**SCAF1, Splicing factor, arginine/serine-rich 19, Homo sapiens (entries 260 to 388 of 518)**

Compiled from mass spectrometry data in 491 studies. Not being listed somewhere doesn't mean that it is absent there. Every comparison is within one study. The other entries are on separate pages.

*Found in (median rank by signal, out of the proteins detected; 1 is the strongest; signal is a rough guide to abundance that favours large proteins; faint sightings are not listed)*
- osteosarcoma cells | #4000 of 7100 (1 study)
- KM12SM cells | #3900 of 6700 (1 study)
- DKFZ-BT40 cells | #3600 of 5600 (1 study)
- LS1034 cells | #4200 of 7900 (1 study)
- luminal progenitor cells | #3700 of 5800 (1 study)
- pleura | #3600 of 5500 (1 study)
- NB4 cells | #3700 of 6000 (1 study)
- HEK293 Flp-In cells | #4400 of 8400 (1 study)
- RKO cells | #4100 of 7100 (4 studies, 2400 to 4600)
- RS4;11 cells | #3700 of 5800 (1 study)
- peripheral blood mononuclear cells | #3800 of 6100 (4 studies, 2900 to 4200)
- glioma stem cells | #4400 of 8500 (2 studies, 4400 to 4500)
- UM-UC-3 cells | #3500 of 5200 (1 study)
- PANC-1 cells | #4300 of 7800 (3 studies, 3400 to 5100)
- OECM-1 cells | #4000 of 6700 (1 study)
- MOLM-13 cells | #3700 of 5800 (3 studies, 2500 to 4600)
- OV81.2 cells | #4100 of 7200 (1 study)
- liver sinusoidal endothelial cells | #4000 of 6800 (1 study)
- LGG275 astrocytoma cells | #3600 of 5300 (1 study)
- stem cell-derived cerebral organoids | #3600 of 5600 (1 study)
- JeKo-1 cells | #3600 of 5500 (1 study)
- PC-3 cells | #4200 of 7200 (4 studies, 3400 to 5200)
- HPAF-II cells | #3400 of 4900 (1 study)
- UT-7 cells | #3800 of 5900 (1 study)
- LNCaP cells | #3900 of 6300 (3 studies, 1600 to 6000)
- Merkel cell carcinoma xenograft tumor (Homo sapiens with Mus musculus) | #5100 of 11000 (1 study)
- lung endothelial cells | #4500 of 8500 (1 study)
- kidney endothelial cells | #4500 of 8500 (1 study)
- brain endothelial cells | #4500 of 8500 (1 study)
- ME-1 cells | #3800 of 5800 (1 study)
- NCI-H2030 cells | #3900 of 6200 (1 study)
- U-87 MG cells | #4400 of 7900 (2 studies, 3900 to 5000)
- brain organoids (Homo sapiens with Oropouche virus) | #3600 of 5200 (1 study)
- PLB-985 cells | #3900 of 5900 (1 study)
- pluripotent stem cells | #3800 of 5600 (1 study)
- KG-1 cells | #3900 of 6000 (1 study)
- SK-MEL-2 cells | #4100 of 6600 (1 study)
- midbrain organoids | #4000 of 6300 (1 study)
- A549-ACE2 cells (Homo sapiens with Severe acute respiratory syndrome-related coronavirus) | #3800 of 5700 (1 study)
- WM239A cells | #4300 of 7200 (1 study)
- OE33 cells | #3800 of 5500 (1 study)
- endothelial colony forming cells | #4700 of 8300 (1 study)
- hESC-derived organoids | #4300 of 7200 (1 study)
- SD-1 cells | #3900 of 5700 (1 study)
- SK-N-BE(2) cells (Homo sapiens with Human alphaherpesvirus 3) | #3800 of 5600 (1 study)
- dermal microvascular endothelial cells | #4100 of 6500 (1 study)
- cancer-associated fibroblasts | #4100 of 6400 (1 study)
- liver endothelial cells | #4800 of 8400 (1 study)
- BJ-5ta cells | #4200 of 6400 (1 study)
- MFM223 and MDA-MB-231 cells | #4400 of 6900 (1 study)
- iPSC-derived microglia | #4200 of 6500 (1 study)
- cervical squamous cell carcinoma cells | #4200 of 6300 (1 study)
- blood outgrowth endothelial cells | #4800 of 8300 (1 study)
- MEG-01 cells | #4500 of 7300 (2 studies, 4000 to 5100)
- HUVEC-CS cells | #4100 of 5900 (1 study)
- cardiac endothelial cells | #4900 of 8400 (1 study)
- mobilized peripheral blood CD34+ cells | #4900 of 8300 (1 study)
- cholangiocytes | #4700 of 7500 (1 study)
- HMy2.C1R cells | #4800 of 7700 (1 study)
- leukemic stem/progenitor cells | #4900 of 7800 (1 study)
- synovial membrane | #4600 of 7000 (1 study)
- enteroids | #4400 of 6300 (1 study)
- QBI-293 cells | #4700 of 7000 (1 study)
- iPSC-derived endothelial cells | #4600 of 6700 (1 study)
- metastatic pancreatic ductal adenocarcinoma tumor | #4700 of 7000 (1 study)
- prefrontal cortex | #5200 of 8500 (1 study)
- bone marrow mesenchymal stem cells | #4800 of 7100 (1 study)
- iPSC-derived dopaminergic neurons | #5700 of 8800 (1 study)
- colorectal tumor | #6400 of 10000 (1 study)
- NCI-H660 cells | #6400 of 9500 (1 study)

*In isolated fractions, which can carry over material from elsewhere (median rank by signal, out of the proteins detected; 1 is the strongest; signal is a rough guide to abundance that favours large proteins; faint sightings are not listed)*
- HEK293 cells, polysome fractions 11-20 | #180 of 2300 (1 study)
- Huh7 cells, nucleus | #240 of 4200 (1 study)
- HEK293F cells, nucleus | #730 of 5100 (1 study)
- HEK293 cells, chromatin | #730 of 4500 (1 study)
- U2OS cells, chromatin | #660 of 3600 (2 studies, 620 to 700)
- HEK293 cells, polysome fractions 9-10 | #700 of 2900 (1 study)
- HAP1 cells, nucleus | #710 of 2400 (1 study)
- HEK293T cells, microsomes | #1400 of 5600 (1 study)
- fibroblasts, nucleus (Homo sapiens with Murine respirovirus) | #2000 of 6600 (1 study)

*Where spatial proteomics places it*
- nucleus | U2OS cells, NCI-H1975 cells, NCI-H727 cells, Flp-In 293 cells, SGBS adipocytes, THP-1 cells, iNeurons, CFBE41o- cells

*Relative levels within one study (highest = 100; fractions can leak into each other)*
- HT-29 cells 100, induced pluripotent stem cells 79, RKO cells 33
- RPMI-7951 cells 100, A375 cells 90, G-361 cells 69, SK-MEL-3 cells 55, down to SH-4 cells 36
- induced pluripotent stem cells 100, iPSC-derived endothelial cells 29, HUVEC 26
- SW1990 cells 100, AsPC-1 cells 90, MIA PaCa-2 cells 44, Panc 10.05 cells 40, down to HPAC cells 39
- fractions of neural stem cells: nucleus 100, whole 42, cytosol 23
- fractions of HEK293T cells: microsomes 100, SEC61b-positive ER membrane vesicles 45, whole 37

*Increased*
- SARS-CoV-2 infection vs mock [primary human brain astrocytes cultured from healthy cortical tissue]: 1.4x (n=3)
- HIV-1 and SARS-CoV-2 co-infection vs mock [primary human brain astrocytes cultured from healthy cortical tissue]: 1.7x (n=3)
- rosiglitazone vs solvent control [adipocytes differentiated in culture from stromal vascular fraction cells of human subcutaneous adipose tissue]: 2.4x (n=7)
- 50 µM mitragynine (24 h) vs DMSO vehicle [human HT-29 colorectal adenocarcinoma cells]: 2.3x (n=5)
- Ngn2-induced neurons (18 days) vs hiPSCs [human hiPSC-derived Ngn2-induced neurons vs human hiPSCs]: 3.5x (n=2)
- iPSC 201B7 vs parental dermal fibroblasts [human induced pluripotent stem cells 201B7 vs human dermal fibroblasts HDF1388 in culture]: 2.3x (n=3)
- day 5 vs day 0 of doxycycline-induced NGN3 differentiation [human NGN3-inducible iPSC-derived neurons (NGN3m line) differentiated in culture]: 1.9x (n=3)
- activation for 6 h vs unstimulated [human Jurkat T cells]: 1.8x (n=3)
- chronic BRAF-inhibitor resistant vs parental, both DMSO-treated [human K029A melanoma cells]: 1.6x (n=3)
- 5 uM brequinar (24 h) vs DMSO [human PaTu-8902 pancreatic cancer cells]: 1.3x (n=3)
- 5 uM brequinar (24 h) vs DMSO [human PaTu-8988T pancreatic cancer cells]: 1.5x (n=3)
- 3D culture vs 2D culture [human SK-HEP-1 hepatocellular carcinoma cells]: 1.7x (n=4)
- H2O2 (20 min) vs untreated [chromatin fraction of human U2OS cells]: 1.7x (n=4)
- H2O2 (60 min) vs untreated [chromatin fraction of human U2OS cells]: 1.8x (n=4)

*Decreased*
- PeS-9 (4 µM, 48 h) vs DMSO vehicle [human 22Rv1 prostate cancer cells]: 1.6x (n=3)
- osteogenic induction for 14 days vs growth medium (day 0), control shRNA cells [human ASC/TERT1 adipose-derived mesenchymal stem cells carrying a control shRNA vector]: 1.9x (n=3)
- EBV infection (4 days) vs uninfected [primary B cells isolated from human peripheral blood and cultured]: 1.8x (n=3)
- EBV infection (7 days) vs uninfected [primary B cells isolated from human peripheral blood and cultured]: 1.9x (n=3)
- EBV infection (14 days) vs uninfected [primary B cells isolated from human peripheral blood and cultured]: 1.9x (n=3)
- EBV infection (28 days) vs uninfected [primary B cells isolated from human peripheral blood and cultured]: 1.8x (n=3)
- triple-negative breast tumor vs matched adjacent non-tumor tissue [surgically resected breast tissue from patients with triple-negative breast cancer]: 22x (n=9)
- SARS-CoV-2 infection (24 h) vs mock [human Calu-3 cells]: 1.4x (n=3)
- cortical organoids (BrainPhys medium) vs undifferentiated iPSCs [10-week cortical organoids differentiated from human induced pluripotent stem cells vs human induced pluripotent stem cells (UCLiOO017-A-1 line)]: 5.8x (n=3)
- neoplastic parenchyma vs histologically healthy acinar parenchyma [microdissected parenchymal regions of pancreas from pancreatic ductal adenocarcinoma patients]: 4x (n=9)
- 5 µM FRB44 vs untreated [patient-derived GNS166 glioma stem cells cultured as adherent neural stem cell cultures]: 1.7x (n=4)
- TGFB1 (10 ng/mL, 48 h) vs untreated [human HCCLM3 hepatocellular carcinoma cells]: 5.1x (n=3)
- NDUFS2 knockout vs wild type [human HEK293T cells]: 1.7x (n=3)
- SARS-CoV infection (24 h) vs mock [human Huh7 hepatoma cells]: 1.4x (n=3)
- SARS-CoV infection (48 h) vs mock [human Huh7 hepatoma cells]: 1.3x (n=3)
- day 1 vs day 0 of neuronal differentiation [H9 human embryonic stem cells differentiating into induced neurons by NGN2 induction]: 1.6x (n=2)
- day 2 vs day 0 of neuronal differentiation [H9 human embryonic stem cells differentiating into induced neurons by NGN2 induction]: 1.8x (n=2)
- day 4 vs day 0 of neuronal differentiation [H9 human embryonic stem cells differentiating into induced neurons by NGN2 induction]: 1.6x (n=2)
- day 6 vs day 0 of neuronal differentiation [H9 human embryonic stem cells differentiating into induced neurons by NGN2 induction]: 1.5x (n=2); this study has 3 more such comparisons
- day 14 of neuronal induction vs undifferentiated iPSCs [human iPSC-derived cells carrying doxycycline-inducible NGN2, cultured feeder-free]: 1.5x (n=3)
- day 60 vs day 5 of maturation, cTnC D65A mutant [human iPSC-derived cardiomyocytes]: quantified only in D65A day 5 (n=3)
- iPSC-derived endothelial cells (day 21) vs undifferentiated iPSCs [human iPSC-derived endothelial cells vs human induced pluripotent stem cells]: 3.3x (n=3)
- day 9 of differentiation vs day 0 iPSCs [human Ff-I01 iPSCs differentiated into hepatocyte-like cells in 2D culture]: 2.2x (n=3)
- day 11 of differentiation vs day 0 iPSCs [human Ff-I01 iPSCs differentiated into hepatocyte-like cells in 2D culture]: 1.5x (n=3)
- day 13 of differentiation vs day 0 iPSCs [human Ff-I01 iPSCs differentiated into hepatocyte-like cells in 2D culture]: 1.8x (n=3)
- day 17 of differentiation vs day 0 iPSCs [human Ff-I01 iPSCs differentiated into hepatocyte-like cells in 2D culture]: 1.9x (n=2)
- day 21 of differentiation vs day 0 iPSCs [human Ff-I01 iPSCs differentiated into hepatocyte-like cells in 2D culture]: 2.5x (n=3)
- apical-out suspension culture vs Matrigel culture, both in differentiation medium for 6 days [human jejunal enteroids derived from adult stem cells]: 2.5x (n=4)
- heat shock (0 h recovery) vs mock shock [NP-40-soluble proteins of human K562 cells]: 1.4x (n=3)